Protein changes in human C3A hepatoma cells grown in 3D versus 2D culture [1-200 of 802]

C3A cells, a hepatocyte-like subclone of the HepG2 hepatoma line, were grown either as a flat monolayer or as three-dimensional cultures, which are thought to resemble tumour tissue more closely. The two conditions were labelled with light and heavy amino acids (SILAC) and whole-cell proteins were compared. Cells inside three-dimensional aggregates typically face gradients of oxygen and nutrients that monolayers do not.

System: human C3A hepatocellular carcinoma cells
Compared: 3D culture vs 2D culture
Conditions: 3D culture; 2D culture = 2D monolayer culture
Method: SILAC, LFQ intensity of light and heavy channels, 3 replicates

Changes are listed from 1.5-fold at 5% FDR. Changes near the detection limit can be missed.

Of 4169 proteins compared, 352 were higher and 450 lower in “3D culture” than in “2D culture”.

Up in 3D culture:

| gene | fold change |
| --- | --- |
| NDRG1 | 34-fold |
| SLC2A3/SLC2A14 | 26-fold |
| CKB | 13-fold |
| PLOD2 | 12-fold |
| GPC6 | 12-fold |
| PEG3 | 8.3-fold |
| ERRFI1 | 7.8-fold |
| GDF15 | 7.3-fold |
| CCL20 | 6.8-fold |
| ARG2 | 6.7-fold |
| DNAJC12 | 6.4-fold |
| RIT1 | 6.1-fold |
| CA9 | 5.8-fold |
| PCK1 | 5.6-fold |
| AGRN | 5.3-fold |
| KDM3A | 5.3-fold |
| IGFBP1 | 5.2-fold |
| CP | 5.1-fold |
| FN1 | 5-fold |
| MDK | 5-fold |
| RNASE4 | 4.9-fold |
| DAG1 | 4.8-fold |
| CCN2 | 4.6-fold |
| SPOCK2 | 4.5-fold |
| SLC6A8 | 4.5-fold |
| LAMA5 | 4.3-fold |
| GPX4 | 4.1-fold |
| HSPG2 | 4.1-fold |
| NID1 | 4-fold |
| ITGA2 | 3.9-fold |
| ALDOA | 3.9-fold |
| P4HA1 | 3.8-fold |
| TGFBR3 | 3.8-fold |
| RNASET2 | 3.7-fold |
| MATN3 | 3.7-fold |
| BNIP3 | 3.7-fold |
| EMILIN1 | 3.7-fold |
| AKAP12 | 3.5-fold |
| CDK1 | 3.4-fold |
| ALDOC | 3.4-fold |
| P3H3 | 3.4-fold |
| P4HA2 | 3.3-fold |
| TFPI | 3.3-fold |
| RRM1 | 3.3-fold |
| NCAPD2 | 3.3-fold |
| NTMT1 | 3.2-fold |
| CISD1 | 3.1-fold |
| MCM7 | 3.1-fold |
| CFDP1 | 3.1-fold |
| MCM2 | 3.1-fold |
| MCM4 | 3-fold |
| CLU | 3-fold |
| PLCB1 | 3-fold |
| TOP2A | 3-fold |
| MCM6 | 2.9-fold |
| SLC2A1 | 2.9-fold |
| LDHA | 2.9-fold |
| STMN1 | 2.8-fold |
| TGFBI | 2.8-fold |
| H1-2 | 2.8-fold |
| INHBE | 2.8-fold |
| SEPTIN10 | 2.8-fold |
| GPC3 | 2.8-fold |
| FOSL2 | 2.7-fold |
| COL18A1 | 2.7-fold |
| LAMC1 | 2.7-fold |
| ENO2 | 2.7-fold |
| PDK1 | 2.7-fold |
| GBE1 | 2.7-fold |
| HPRT1 | 2.6-fold |
| APOBEC3C | 2.6-fold |
| TNS1 | 2.6-fold |
| FDFT1 | 2.6-fold |
| TFRC | 2.6-fold |
| MACROD1 | 2.6-fold |
| SORBS1 | 2.5-fold |
| ATAD2 | 2.5-fold |
| USP11 | 2.5-fold |
| IGF1R | 2.5-fold |
| ARFGEF3 | 2.5-fold |
| TMA16 | 2.5-fold |
| MCM5 | 2.5-fold |
| S100A10 | 2.5-fold |
| ELP2 | 2.5-fold |
| SLC38A2 | 2.5-fold |
| CPE | 2.5-fold |
| DHCR7 | 2.5-fold |
| SMC4 | 2.5-fold |
| PTPRF | 2.5-fold |
| PLIN2 | 2.4-fold |
| MKI67 | 2.4-fold |
| BPNT2 | 2.4-fold |
| ITGB2 | 2.4-fold |
| LDLR | 2.4-fold |
| SQLE | 2.4-fold |
| H1-5 | 2.4-fold |
| NASP | 2.4-fold |
| HK2 | 2.4-fold |
| JAG1 | 2.3-fold |
| HMGB2 | 2.3-fold |

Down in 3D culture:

| gene | fold change |
| --- | --- |
| CES1 | 12-fold |
| CYP3A7 | 10-fold |
| ADH4 | 9-fold |
| KRT19 | 8.4-fold |
| MAT2A | 7.2-fold |
| FTL | 5.6-fold |
| GLUL | 5.4-fold |
| ACSM2B/ACSM2A | 4.2-fold |
| SDCBP2 | 4.1-fold |
| RETSAT | 3.9-fold |
| ABCC2 | 3.7-fold |
| MISP3 | 3.7-fold |
| LCN2 | 3.7-fold |
| AGT | 3.6-fold |
| CST3 | 3.6-fold |
| CYP4F12 | 3.6-fold |
| TRIM15 | 3.6-fold |
| FDXR | 3.5-fold |
| GBA1 | 3.5-fold |
| ABRACL | 3.4-fold |
| CDK4 | 3.4-fold |
| MEP1A | 3.3-fold |
| SLC38A3 | 3.3-fold |
| ASS1 | 3.2-fold |
| ABAT | 3.2-fold |
| NUBPL | 3.1-fold |
| CYP4F2/CYP4F3 | 3.1-fold |
| STX3 | 3.1-fold |
| RNF13 | 3-fold |
| ARSA | 3-fold |
| GSTA1 | 3-fold |
| ANXA3 | 3-fold |
| EPHX1 | 2.9-fold |
| CFB | 2.9-fold |
| FTH1 | 2.9-fold |
| MAN2B1 | 2.9-fold |
| SQOR | 2.9-fold |
| MYO1A | 2.9-fold |
| HPD | 2.8-fold |
| CTSD | 2.8-fold |
| HKDC1 | 2.8-fold |
| TPRG1L | 2.8-fold |
| TAGLN2 | 2.8-fold |
| NCSTN | 2.7-fold |
| ACSL1 | 2.7-fold |
| CYP2W1 | 2.7-fold |
| CDA | 2.7-fold |
| GPD1 | 2.7-fold |
| PTRH1 | 2.7-fold |
| ANPEP | 2.7-fold |
| ACSS1 | 2.7-fold |
| PDP1 | 2.7-fold |
| C4BPA | 2.7-fold |
| SULT1E1 | 2.6-fold |
| UGT2A3 | 2.6-fold |
| ACSF2 | 2.6-fold |
| UGT2B7 | 2.6-fold |
| LPGAT1 | 2.6-fold |
| CROT | 2.6-fold |
| PNPLA4 | 2.6-fold |
| TTYH3 | 2.6-fold |
| SDSL | 2.6-fold |
| KRT8 | 2.6-fold |
| STOM | 2.5-fold |
| PBXIP1 | 2.5-fold |
| GNS | 2.5-fold |
| CC2D1A | 2.5-fold |
| TOR1AIP2 | 2.5-fold |
| SQSTM1 | 2.4-fold |
| LGALS3BP | 2.4-fold |
| SERPINB8 | 2.4-fold |
| TGM2 | 2.4-fold |
| DPP4 | 2.4-fold |
| PLD3 | 2.4-fold |
| GRN | 2.4-fold |
| ASAH1 | 2.4-fold |
| ITPR3 | 2.4-fold |
| CDKN2A | 2.4-fold |
| SGSH | 2.4-fold |
| MLYCD | 2.4-fold |
| CYB5R1 | 2.3-fold |
| PLA2G15 | 2.3-fold |
| SULT1C2 | 2.3-fold |
| TRIAP1 | 2.3-fold |
| ASL | 2.3-fold |
| MVP | 2.3-fold |
| ACY3 | 2.3-fold |
| PCYT1A | 2.3-fold |
| LAMP1 | 2.3-fold |
| ALDH1B1 | 2.3-fold |
| TMEM165 | 2.3-fold |
| NEDD4 | 2.3-fold |
| SERPINA3 | 2.3-fold |
| PEPD | 2.3-fold |
| SOD2 | 2.3-fold |
| MTSS2 | 2.3-fold |
| VIL1 | 2.3-fold |
| HDAC7 | 2.2-fold |
| NPC2 | 2.2-fold |
| HSPB1 | 2.2-fold |

Many of the proteins higher in 3D culture are classic hypoxia-inducible genes, including NDRG1, CA9, SLC2A3, PLOD2, ENO2 and IGFBP1, consistent with oxygen-poor regions in the cell aggregates. Basement membrane components (LAMA5, HSPG2, NID1, AGRN) and fibronectin also rise. Drug- and retinol-metabolising enzymes such as CES1, CYP3A7 and ADH4, as well as keratin 19, are lower in 3D culture.